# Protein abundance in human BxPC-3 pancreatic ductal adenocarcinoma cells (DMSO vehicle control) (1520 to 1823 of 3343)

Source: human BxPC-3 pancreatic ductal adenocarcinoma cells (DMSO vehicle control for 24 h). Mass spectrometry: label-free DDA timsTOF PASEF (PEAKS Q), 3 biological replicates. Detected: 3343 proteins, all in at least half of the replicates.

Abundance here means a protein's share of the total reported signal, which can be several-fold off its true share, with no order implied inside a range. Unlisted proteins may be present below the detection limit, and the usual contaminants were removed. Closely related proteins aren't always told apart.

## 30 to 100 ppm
- AASDHPPT [Q9NRN7]
- ABCB7 [O75027]
- ABHD12 [Q8N2K0]
- ABI1 [Q8IZP0]
- ACOX1 [Q15067]
- ADGRE5 [P48960]
- AFDN [P55196]
- AGRN [O00468]
- AKAP13 [Q12802]
- AKAP8L [Q9ULX6]
- ALG2 [Q9H553]
- ANAPC4 [Q9UJX5]
- ANXA7 [P20073]
- AP2B1 [P63010]
- AP2M1 [Q96CW1]
- ARFIP1 [P53367]
- ARHGAP35 [Q9NRY4]
- ARMT1 [Q9H993]
- ATAD3A [Q9NVI7]
- ATG3 [Q9NT62]
- ATP2B4 [P23634]
- ATP5PD [O75947]
- ATP6V0C [P27449]
- ATP6V1H [Q9UI12]
- ATRX [P46100]
- AURKB [Q96GD4]
- BAG5 [Q9UL15]
- BCAS2 [O75934]
- BCKDHB [P21953]
- BCL2L2 [Q92843]
- BICD2 [Q8TD16]
- BMS1 [Q14692]
- BOLA2 [Q9H3K6]
- CASK [O14936]
- CASP7 [P55210]
- CCAR2 [Q8N163]
- CCDC124 [Q96CT7]
- CCNB1 [P14635]
- CD44 [P16070]
- CDC23 [Q9UJX2]
- CDK11B [P21127]
- CDK5RAP3 [Q96JB5]
- CEBPZ [Q03701]
- CFL2 [Q9Y281]
- CHTOP [Q9Y3Y2]
- CLASP1 [Q7Z460]
- CLUH [O75153]
- CNBP [P62633]
- CNPY2 [Q9Y2B0]
- COA3 [Q9Y2R0]
- COASY [Q13057]
- COG4 [Q9H9E3]
- COTL1 [Q14019]
- CPSF1 [Q10570]
- CPSF2 [Q9P2I0]
- CSNK1A1 [P48729]
- CTR9 [Q6PD62]
- CTSA [P10619]
- CYB5R1 [Q9UHQ9]
- CYP51A1 [Q16850]
- DAGLB [Q8NCG7]
- DAP [P51397]
- DCPS [Q96C86]
- DCTD [P32321]
- DCTPP1 [Q9H773]
- DDAH1 [O94760]
- DDI2 [Q5TDH0]
- DDX19A [Q9NUU7]
- DDX23 [Q9BUQ8]
- DDX42 [Q86XP3]
- DDX56 [Q9NY93]
- DECR1 [Q16698]
- DHPS [P49366]
- DHRS4 [Q9BTZ2]
- DNAJC5 [Q9H3Z4]
- DNAJC7 [Q99615]
- DNM2 [P50570]
- DTD1 [Q8TEA8]
- DTX3L [Q8TDB6]
- DTYMK [P23919]
- DYNC1LI1 [Q9Y6G9]
- ECH1 [Q13011]
- ECI2 [O75521]
- EHD1 [Q9H4M9]
- EIF2AK2 [P19525]
- EIF2B4 [Q9UI10]
- EIF4A2 [Q14240]
- ELAC2 [Q9BQ52]
- ETV6 [P41212]
- EVPL [Q92817]
- EXOC2 [Q96KP1]
- FABP5 [Q01469]
- FAM98B [Q52LJ0]
- FAT1 [Q14517]
- FOXK1 [P85037]
- GADD45GIP1 [Q8TAE8]
- GEMIN4 [P57678]
- GFM1 [Q96RP9]
- GLB1 [P16278]
- GMDS [O60547]
- GMPPA [Q96IJ6]
- GMPR2 [Q9P2T1]
- GNAI1 [P63096]
- GNB2 [P62879]
- GNE [Q9Y223]
- GOLGA2 [Q08379]
- GOLGA4 [Q13439]
- GOLIM4 [O00461]
- GOLPH3 [Q9H4A6]
- GPX1 [P07203]
- GRWD1 [Q9BQ67]
- GSR [P00390]
- GTF2B [Q00403]
- HBS1L [Q9Y450]
- HEXIM1 [O94992]
- HNRNPH2 [P55795]
- HNRNPLL [Q8WVV9]
- HTATIP2 [Q9BUP3]
- IGF2BP2 [Q9Y6M1]
- ILK [Q13418]
- IPO11 [Q9UI26]
- JPT1 [Q9UK76]
- KDSR [Q06136]
- KLC1 [Q07866]
- KLC3 [Q6P597]
- L1RE1 [Q9UN81]
- LAMB3 [Q13751]
- LEMD3 [Q9Y2U8]
- LGALS3 [P17931]
- LIPA [P38571]
- LLPH [Q9BRT6]
- LNPK [Q9C0E8]
- LPCAT1 [Q8NF37]
- LPCAT2 [Q7L5N7]
- LPXN [O60711]
- LTN1 [O94822]
- MARCHF5 [Q9NX47]
- MCCC2 [Q9HCC0]
- MEPCE [Q7L2J0]
- METTL1 [Q9UBP6]
- MGAT1 [P26572]
- MISP [Q8IVT2]
- MMUT [P22033]
- MPHOSPH10 [O00566]
- MRPL21 [Q7Z2W9]
- MRPL37 [Q9BZE1]
- MRPS22 [P82650]
- MRPS31 [Q92665]
- MRPS35 [P82673]
- MRPS9 [P82933]
- MSH6 [P52701]
- MTHFD2 [P13995]
- MTMR1 [Q13613]
- NAE1 [Q13564]
- NCOA5 [Q9HCD5]
- NDUFA13 [Q9P0J0]
- NDUFB5 [O43674]
- NDUFS1 [P28331]
- NHP2 [Q9NX24]
- NIF3L1 [Q9GZT8]
- NOL9 [Q5SY16]
- NT5C3A [Q9H0P0]
- NUB1 [Q9Y5A7]
- NUDT15 [Q9NV35]
- NUMB [P49757]
- NUP107 [P57740]
- NUP188 [Q5SRE5]
- NUP85 [Q9BW27]
- OCRL [Q01968]
- P4HA1 [P13674]
- P4HA2 [O15460]
- PACSIN2 [Q9UNF0]
- PAK4 [O96013]
- PCID2 [Q5JVF3]
- PDLIM7 [Q9NR12]
- PDS5A [Q29RF7]
- PELP1 [Q8IZL8]
- PFDN4 [Q9NQP4]
- PFDN6 [O15212]
- PHIP [Q8WWQ0]
- PHPT1 [Q9NRX4]
- PIK3R4 [Q99570]
- PIN1 [Q13526]
- PLPBP [O94903]
- PLXNB2 [O15031]
- PMM2 [O15305]
- PNO1 [Q9NRX1]
- PNPT1 [Q8TCS8]
- POFUT1 [Q9H488]
- POLDIP2 [Q9Y2S7]
- POLR2A [P24928]
- PPAN [Q9NQ55]
- PPM1A [P35813]
- PPP1CB [P62140]
- PPP1R8 [Q12972]
- PPP4R1 [Q8TF05]
- PPP6C [O00743]
- PRCP [P42785]
- PRKACA [P17612]
- PRPF3 [O43395]
- PRRC2C [Q9Y520]
- PSMB4 [P28070]
- PSMB6 [P28072]
- PSMD8 [P48556]
- PSMF1 [Q92530]
- PSMG4 [Q5JS54]
- PSPC1 [Q8WXF1]
- PTPN12 [Q05209]
- PTPRF [P10586]
- QDPR [P09417]
- QTRT2 [Q9H974]
- RAB1A [P62820]
- RAB8A [P61006]
- RABGGTA [Q92696]
- RAD21 [O60216]
- RALB [P11234]
- RALGAPB [Q86X10]
- RBBP4 [Q09028]
- RBM12 [Q9NTZ6]
- RBM14 [Q96PK6]
- RBM4 [Q9BWF3]
- RCOR1 [Q9UKL0]
- RELCH [Q9P260]
- RIF1 [Q5UIP0]
- ROCK2 [O75116]
- RPA2 [P15927]
- RPE [Q96AT9]
- RPL34 [P49207]
- RPS29 [P62273]
- RRAS2 [P62070]
- RSF1 [Q96T23]
- RTF1 [Q92541]
- RTF2 [Q9BY42]
- RTN3 [O95197]
- RXRA [P19793]
- SAR1B [Q9Y6B6]
- SART3 [Q15020]
- SDCBP [O00560]
- SDHB [P21912]
- SEC24C [P53992]
- SEC24D [O94855]
- SEC62 [Q99442]
- SEC63 [Q9UGP8]
- SEPHS1 [P49903]
- SEPTIN10 [Q9P0V9]
- SEPTIN8 [Q92599]
- SLC25A13 [Q9UJS0]
- SLC9A1 [P19634]
- SMS [P52788]
- SNX4 [O95219]
- SNX5 [Q9Y5X3]
- SON [P18583]
- SRM [P19623]
- SRP72 [O76094]
- SRPK1 [Q96SB4]
- SSBP1 [Q04837]
- STAU1 [O95793]
- STRN3 [Q13033]
- STX16 [O14662]
- STX5 [Q13190]
- STXBP3 [O00186]
- SUCLG1 [P53597]
- SYAP1 [Q96A49]
- SYMPK [Q92797]
- SYNE2 [Q8WXH0]
- TBL3 [Q12788]
- TEAD1 [P28347]
- TFB1M [Q8WVM0]
- THOC5 [Q13769]
- THUMPD1 [Q9NXG2]
- TIMM50 [Q3ZCQ8]
- TM9SF1 [O15321]
- TM9SF2 [Q99805]
- TM9SF3 [Q9HD45]
- TM9SF4 [Q92544]
- TMEM14C [Q9P0S9]
- TMTC3 [Q6ZXV5]
- TNPO1 [Q92973]
- TNPO2 [O14787]
- TPBG [Q13641]
- TRIO [O75962]
- TRIP12 [Q14669]
- TRMT1L [Q7Z2T5]
- TRPM4 [Q8TD43]
- TSFM [P43897]
- TXN2 [Q99757]
- UBE2H [P62256]
- UBE2K [P61086]
- UBE4B [O95155]
- UCHL5 [Q9Y5K5]
- UTP20 [O75691]
- UTRN [P46939]
- VPS13C [Q709C8]
- VPS16 [Q9H269]
- VPS25 [Q9BRG1]
- WDHD1 [O75717]
- WDR12 [Q9GZL7]
- WDR36 [Q8NI36]
- WLS [Q5T9L3]
- XPO7 [Q9UIA9]
- YBX3 [P16989]
- YLPM1 [P49750]
- ZFPL1 [O95159]
- ZRANB2 [O95218]